## 40S ribosomal protein S8 (LOC100363452), Rattus norvegicus

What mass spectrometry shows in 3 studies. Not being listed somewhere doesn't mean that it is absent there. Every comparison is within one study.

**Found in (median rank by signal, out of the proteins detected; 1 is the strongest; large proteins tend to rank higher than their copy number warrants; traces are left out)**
* PC12 cells [#130 of 3600 (1 study)]
* skin [#300 of 780 (1 study)]
* cerebrospinal fluid [#550 of 990 (1 study)]